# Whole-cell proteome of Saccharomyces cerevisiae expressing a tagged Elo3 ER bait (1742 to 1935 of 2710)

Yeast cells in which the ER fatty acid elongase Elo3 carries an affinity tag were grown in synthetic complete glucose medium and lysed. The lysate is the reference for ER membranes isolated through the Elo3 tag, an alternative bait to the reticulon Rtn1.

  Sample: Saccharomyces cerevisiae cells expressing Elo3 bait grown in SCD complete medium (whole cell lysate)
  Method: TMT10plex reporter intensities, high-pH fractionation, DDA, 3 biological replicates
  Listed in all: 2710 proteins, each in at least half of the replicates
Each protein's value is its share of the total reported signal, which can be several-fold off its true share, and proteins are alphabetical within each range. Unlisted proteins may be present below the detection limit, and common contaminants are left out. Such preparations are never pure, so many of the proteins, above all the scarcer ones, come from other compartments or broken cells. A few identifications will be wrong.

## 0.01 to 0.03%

| gene | name | usual location |
| --- | --- | --- |
| ACK1 | Activator of C kinase protein 1 |  |
| AIM29 | Altered inheritance rate of mitochondria protein 29 | cytoplasm |
| ANR2 | Uncharacterized protein ANR2 | lipid droplet |
| ATG19 | Autophagy-related protein 19 | preautophagosomal structure membrane |
| ATO3 | Ammonia transport outward protein 3 | cell membrane |
| BDP1 | Transcription factor TFIIIB component B'' | nucleus |
| BNA4 | Kynurenine 3-monooxygenase | mitochondrion |
| BRL1 | Nucleus export protein BRL1 | nucleus |
| CDC42 | Cell division control protein 42 | cell membrane |
| CMP2 | Serine/threonine-protein phosphatase 2B catalytic subunit A2 |  |
| COG3 | Conserved oligomeric Golgi complex subunit 3 | Golgi |
| COQ4 | Ubiquinone biosynthesis protein COQ4, mitochondrial | mitochondrion |
| COX12 | Cytochrome c oxidase subunit 12, mitochondrial | mitochondrion |
| CTR86 | Ataxin-10 homolog | cytoplasm |
| CUE3 | RQC trigger complex subunit CUE3 | cytoplasm |
| DAP2 | Dipeptidyl aminopeptidase B | vacuole |
| DMA2 | E3 ubiquitin-protein ligase DMA2 | cytoplasm |
| DRE2 | Fe-S cluster assembly protein DRE2 | cytoplasm and mitochondrion |
| DRN1 | CWF19-like protein DRN1 | nucleus and cytoplasm |
| DTD1 | D-aminoacyl-tRNA deacylase | cytoplasm |
| DUO1 | DASH complex subunit DUO1 | nucleus and cytoplasm |
| ELP2 | Elongator complex protein 2 | cytoplasm and nucleus |
| EMP70 | Transmembrane 9 superfamily member 1 | endosome membrane and vacuole |
| ERG11 | Lanosterol 14-alpha demethylase CYP51 | endoplasmic reticulum |
| ERV25 | Endoplasmic reticulum vesicle protein 25 | endoplasmic reticulum and Golgi |
| ESL2 | EST/SMG-like protein 2 | cytoplasm and nucleus |
| FAL1 | ATP-dependent RNA helicase FAL1 | nucleus and nucleolus |
| FET5 | Iron transport multicopper oxidase FET5 | cell membrane |
| FHL1 | Pre-rRNA-processing protein FHL1 | nucleus |
| FKH1 | Fork head protein homolog 1 | nucleus and cytoplasm |
| FOL2 | GTP cyclohydrolase 1 |  |
| FRQ1 | Calcium-binding protein NCS-1 | bud membrane |
| FUB1 | Silencing boundary-establishment protein FUB1 |  |
| FUS3 | Mitogen-activated protein kinase FUS3 | nucleus and cytoplasm |
| GCD14 | tRNA (adenine(58)-N(1))-methyltransferase catalytic subunit TRM61 | nucleus |
| GDH2 | NAD-specific glutamate dehydrogenase |  |
| GEA1 | ARF guanine-nucleotide exchange factor 1 | cytoplasm and cytosol |
| GID7 | GID complex subunit 7 | nucleus and cytoplasm |
| GIP3 | GLC7-interacting protein 3 | cytoplasm and endoplasmic reticulum |
| GLC7 | Serine/threonine-protein phosphatase PP1-2 | cytoplasm and nucleus |
| GLO1 | Glyoxalase I |  |
| GPB1 | Guanine nucleotide-binding protein subunit beta 1 | cytoplasm |
| GSH1 | Glutamate--cysteine ligase |  |
| HXT1 | Low-affinity glucose transporter HXT1 | membrane |
| IMG2 | Large ribosomal subunit protein mL49 | mitochondrion |
| IOC3 | ISWI one complex protein 3 | nucleus |
| IRC5 | Uncharacterized ATP-dependent helicase IRC5 | nucleus |
| LAA1 | AP-1 accessory protein LAA1 | Golgi and cytoplasmic vesicle |
| LAA2 | Clathrin adapter accessory protein LAA2 | cytoplasmic vesicle and clathrin-coated vesicle |
| LAM6 | Membrane-anchored lipid-binding protein LAM6 | endoplasmic reticulum |
| MET7 | Folylpolyglutamate synthase | mitochondrion and cytoplasm |
| MGR1 | Mitochondrial inner membrane i-AAA protease supercomplex subunit MGR1 | mitochondrion |
| MHO1 | MEMO1 family protein MHO1 | cytoplasm and nucleus |
| MHT1 | Homocysteine S-methyltransferase 1 | cytoplasm |
| MNN4 | Mannosyltransferase regulator 4 | Golgi |
| MPD2 | Protein disulfide isomerase MPD2 | endoplasmic reticulum |
| MPE1 | Protein MPE1 | nucleus |
| MPH1 | ATP-dependent DNA helicase MPH1 | nucleus |
| MPP6 | M-phase phosphoprotein 6 homolog | nucleus |
| MPT5 | Suppressor protein MPT5 | cytoplasm |
| MRPL16 | Large ribosomal subunit protein uL16m | mitochondrion |
| MRPS9 | Small ribosomal subunit protein uS9m | mitochondrion |
| MYO3 | Myosin-3 | cytoplasm and cytoskeleton |
| NFS1 | Cysteine desulfurase, mitochondrial | mitochondrion |
| NOP8 | 60S ribosome subunit biogenesis protein NOP8 | nucleus and nucleolus |
| NPR3 | Nitrogen permease regulator 3 | vacuole |
| NUP49 | Nucleoporin NUP49/NSP49 | nucleus and nuclear pore complex |
| OMA1 | Mitochondrial metalloendopeptidase OMA1 | mitochondrion |
| PAM17 | Presequence translocated-associated motor subunit PAM17, mitochondrial | mitochondrion |
| PEX25 | Peroxisomal membrane protein PEX25 | peroxisome |
| PHO8 | Repressible alkaline phosphatase | vacuole and cytoplasm |
| PNC1 | Nicotinamidase | cytoplasm and nucleus |
| POP1 | Ribonucleases P/MRP protein subunit POP1 | cytoplasm and nucleus |
| PRI1 | DNA primase small subunit |  |
| PRP8 | Pre-mRNA-splicing factor 8 | nucleus |
| PRX1 | Peroxiredoxin PRX1, mitochondrial | mitochondrion |
| PSY4 | Serine/threonine-protein phosphatase 4 regulatory subunit 2 | nucleus |
| RBS1 | RNA-binding suppressor of PAS kinase protein 1 | cytoplasm |
| RGR1 | Mediator of RNA polymerase II transcription subunit 14 | nucleus |
| RHO5 | GTP-binding protein RHO5 | membrane and mitochondrion |
| RLP24 | Ribosome biogenesis protein RLP24 | cytoplasm and nucleus |
| RPF2 | Ribosome biogenesis protein RPF2 | nucleus and nucleolus |
| SCO2 | Protein SCO2, mitochondrial | mitochondrion |
| SDS24 | Protein SDS24 | cytoplasm |
| SET3 | SET domain-containing protein 3 |  |
| SIM1 | Probable secreted beta-glucosidase SIM1 | secreted and cell wall |
| SIP5 | Protein SIP5 | cytoplasm |
| SMF3 | Iron transporter SMF3 | vacuole and endoplasmic reticulum |
| SNF12 | Transcription regulatory protein SNF12 | nucleus |
| TAT1 | Valine/tyrosine/tryptophan amino-acid permease 1 | membrane |
| TCO89 | Target of rapamycin complex 1 subunit TCO89 | cell membrane and vacuole |
| TES1 | Peroxisomal acyl-coenzyme A thioester hydrolase 1 | peroxisome |
| TFB3 | RNA polymerase II transcription factor B subunit 3 | nucleus |
| THI80 | Thiamine pyrophosphokinase |  |
| THP3 | Protein THP3 | nucleus |
| TIM54 | Mitochondrial import inner membrane translocase subunit TIM54 | mitochondrion |
| TKL2 | Transketolase 2 |  |
| TRM2 | tRNA (uracil(54)-C(5))-methyltransferase |  |
| TRM732 | tRNA (32-2'-O)-methyltransferase regulator TRM732 | cytoplasm |
| UTP25 | U3 small nucleolar RNA-associated protein 25 | nucleus and nucleolus |
| UTP8 | U3 small nucleolar RNA-associated protein 8 | nucleus and nucleolus |
| VMA22 | Vacuolar ATPase assembly protein VMA22 |  |
| VPS21 | Vacuolar protein sorting-associated protein 21 | endosome membrane and mitochondrion |
| VPS25 | Vacuolar protein-sorting-associated protein 25 | cytoplasm and endosome membrane |
| VPS53 | Vacuolar protein sorting-associated protein 53 | Golgi and endosome membrane |
| VPS64 | Vacuolar protein sorting-associated protein 64 | endoplasmic reticulum |
| WWM1 | WW domain-containing protein WWM1 | cytoplasm and nucleus |
| YBR053C | Uncharacterized protein YBR053C |  |
| YER152C | Uncharacterized protein YER152C |  |
| YGR237C | Uncharacterized protein YGR237C |  |
| YGR283C | Putative methyltransferase YGR283C | nucleus and nucleolus |
| YKE2 | Prefoldin subunit 6 | nucleus |
| YML131W | Uncharacterized membrane protein YML131W | membrane |
| YPK1 | Serine/threonine-protein kinase YPK1 | cytoplasm and cell membrane |

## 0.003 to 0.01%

| gene name | name | usual location |
| --- | --- | --- |
| ABD1 | mRNA cap guanine-N(7) methyltransferase | nucleus |
| ATM1 | Iron-sulfur clusters transporter ATM1, mitochondrial | mitochondrion |
| BAT2 | Branched-chain-amino-acid aminotransferase, cytosolic | cytoplasm |
| CCL1 | Cyclin CCL1 |  |
| CDC14 | Tyrosine-protein phosphatase CDC14 | nucleus and nucleolus |
| CDC8 | Thymidylate kinase |  |
| COG5 | Conserved oligomeric Golgi complex subunit 5 | Golgi |
| DOG2 | 2-deoxyglucose-6-phosphate phosphatase 2 |  |
| EBS1 | Nonsense-mediated mRNA decay factor EBS1 | nucleus and chromosome |
| ECM32 | Putative ATP-dependent RNA helicase ECM32 | cytoplasm |
| EGH1 | Ergosteryl-beta-glucosidase | cytoplasm and cytosol |
| EKI1 | Ethanolamine kinase | cytoplasm |
| ELO2 | Fatty acid elongase 2 | endoplasmic reticulum |
| ENB1 | Siderophore iron transporter ENB1 | endosome membrane |
| ERG9 | Squalene synthase ERG9 | endoplasmic reticulum and microsome |
| ERV2 | FAD-linked sulfhydryl oxidase ERV2 | endoplasmic reticulum |
| EUG1 | Protein disulfide-isomerase EUG1 | endoplasmic reticulum |
| FLC3 | Putative flavin carrier protein 3 | endoplasmic reticulum |
| FTR1 | Plasma membrane iron permease | membrane |
| GDE1 | Glycerophosphocholine phosphodiesterase GDE1 | cytoplasm |
| GEF1 | Anion/proton exchange transporter GEF1 | Golgi and endosome membrane |
| GOR1 | Glyoxylate reductase 1 | cytoplasm and nucleus |
| HDA1 | Histone deacetylase HDA1 | nucleus |
| HER1 | HMG2-induced ER-remodeling protein 1 | cytoplasm |
| HPA3 | D-amino-acid N-acetyltransferase HPA3 | cytoplasm and nucleus |
| HPR1 | THO complex subunit HPR1 | nucleus |
| HSU1 | Homocysteine/cysteine synthase | cytoplasm |
| IMD3 | Inosine-5'-monophosphate dehydrogenase 3 | cytoplasm |
| KIN3 | Serine/threonine-protein kinase KIN3 |  |
| KRE28 | Outer kinetochore KNL1 complex subunit KRE28 | nucleus and chromosome |
| LGE1 | Transcriptional regulatory protein LGE1 | nucleus |
| MCY1 | Putative mitochondrial cysteine synthase | mitochondrion |
| MDV1 | Mitochondrial division protein 1 | mitochondrion |
| MET18 | DNA repair/transcription protein MET18/MMS19 | nucleus |
| MIG1 | Regulatory protein MIG1 | nucleus |
| MIR1 | Mitochondrial phosphate carrier protein | mitochondrion |
| MNL2 | Putative endoplasmic reticulum mannosidase MNL2 | endoplasmic reticulum |
| MRP4 | Small ribosomal subunit protein uS2m | mitochondrion |
| MRPL11 | Large ribosomal subunit protein uL10m | mitochondrion |
| NDI1 | Rotenone-insensitive NADH-ubiquinone oxidoreductase, mitochondrial | mitochondrion |
| OPY1 | Pleckstrin homology domain protein OPY1 | cell membrane and cytoplasm |
| PEX1 | Peroxisomal ATPase PEX1 | cytoplasm and cytosol |
| PPZ1 | Serine/threonine-protein phosphatase PP-Z1 |  |
| PRP28 | Pre-mRNA-splicing ATP-dependent RNA helicase PRP28 | cytoplasm and nucleus |
| RAD2 | DNA repair protein RAD2 | nucleus |
| RAM1 | Protein farnesyltransferase subunit beta | cytoplasm |
| RAV2 | Regulator of V-ATPase in vacuolar membrane protein 2 | cytoplasm and early endosome membrane |
| RKM4 | Ribosomal lysine N-methyltransferase 4 | nucleus |
| ROY1 | Non-SCF-type F-box protein ROY1 | cytoplasm and nucleus |
| RPO41 | DNA-directed RNA polymerase, mitochondrial | mitochondrion |
| RPS9B | Small ribosomal subunit protein uS4B | cytoplasm and nucleus |
| RRP7 | Ribosomal RNA-processing protein 7 | nucleus and nucleolus |
| SBE22 | Protein SBE22 | cytoplasm and Golgi |
| SEC22 | Protein transport protein SEC22 | membrane and endoplasmic reticulum |
| SEC6 | Exocyst complex component SEC6 | cytoplasm |
| SGT1 | Protein SGT1 |  |
| SIR3 | Regulatory protein SIR3 | nucleus |
| SKN7 | Transcription factor SKN7 | nucleus |
| SNX3 | Sorting nexin-3 | cytoplasm and Golgi |
| SRB4 | Mediator of RNA polymerase II transcription subunit 17 | nucleus |
| SRP14 | Signal recognition particle subunit SRP14 | cytoplasm and nucleus |
| STE13 | Dipeptidyl aminopeptidase A | vacuole |
| SWI1 | SWI/SNF chromatin-remodeling complex subunit SWI1 | nucleus |
| TCD1 | tRNA threonylcarbamoyladenosine dehydratase 1 | mitochondrion |
| TGL3 | Triacylglycerol lipase 3 | lipid droplet |
| UBC7 | Ubiquitin-conjugating enzyme E2 7 | endoplasmic reticulum |
| UFD4 | Ubiquitin fusion degradation protein 4 |  |
| UME1 | Transcriptional regulatory protein UME1 | cytoplasm and nucleus |
| VHS3 | Phosphopantothenoylcysteine decarboxylase subunit VHS3 |  |
| VPS27 | Vacuolar protein sorting-associated protein 27 | endosome membrane |
| VTH1 | VPS10 homolog 1 | Golgi and endosome membrane |
| YAK1 | Dual specificity protein kinase YAK1 | cytoplasm and nucleus |
| YAR1 | Ankyrin repeat-containing protein YAR1 |  |
| YDR248C | Probable gluconokinase | cytoplasm |
| YGL114W | Putative oligopeptide transporter YGL114W | membrane |
| YIR035C | Uncharacterized oxidoreductase YIR035C |  |
| YLR326W | Uncharacterized membrane protein YLR326W | membrane |
| YOS9 | Protein OS-9 homolog | endoplasmic reticulum |
| YRB30 | Ran-specific GTPase-activating protein 30 | cytoplasm and nucleus |
| YVH1 | Tyrosine-protein phosphatase YVH1 |  |